**lasB – Elastase, Pseudomonas aeruginosa [P14756]**

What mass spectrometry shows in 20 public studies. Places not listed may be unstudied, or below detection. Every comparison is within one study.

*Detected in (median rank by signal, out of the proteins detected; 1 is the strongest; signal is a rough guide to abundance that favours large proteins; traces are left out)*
pellicle biofilm: no. 8 of 1800 (1 study)
cultured cells: no. 660 of 2800 (12 studies, middle half 480 to 1000)
cultured cells (Pseudomonas aeruginosa with Pseudomonas phage WCHPA-P1): no. 1500 of 3400 (1 study)

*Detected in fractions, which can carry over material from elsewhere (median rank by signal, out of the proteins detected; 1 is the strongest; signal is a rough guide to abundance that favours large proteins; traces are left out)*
cultured cells, culture medium: no. 8 of 400 (4 studies, 5 to 40)
cultured cells, cell surface: no. 76 of 930 (1 study)

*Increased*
Pseudomonas aeruginosa PA14 cells grown in metal-replete chemically defined medium | 10 µM calprotectin vs untreated | 1.8-fold (n=5)
Pseudomonas aeruginosa PA14 liquid cultures | 6 h vs 1 h of growth | 4.1-fold (n=4)
Pseudomonas aeruginosa PA14 liquid cultures | 10 h vs 1 h of growth | 2.4-fold (n=4)

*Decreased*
24 h biofilms of Pseudomonas aeruginosa clinical isolate (parent strain) | chlorhexidine-adapted strain vs parent strain | 22-fold (n=3)
Pseudomonas aeruginosa cultured in LB medium to early stationary phase | oxaborole-resistant mutant 5 vs wild type | 2.6-fold (n=4)
Pseudomonas aeruginosa cultured in LB medium to early stationary phase | oxaborole-resistant mutant 7 vs wild type | 2.6-fold (n=4)
Pseudomonas aeruginosa cultured in LB medium to early stationary phase | oxaborole-resistant mutant 10 vs wild type | 3.4-fold (n=4)
Pseudomonas aeruginosa UCBPP-PA14 cells in MOPS minimal medium | 24 h carbon starvation (after nitrogen starvation) vs 48 h nitrogen starvation | 2.6-fold (n=4)
Pseudomonas aeruginosa UCBPP-PA14 cells in MOPS minimal medium | nutrient-replete growth vs 48 h nitrogen starvation | 11-fold (n=4)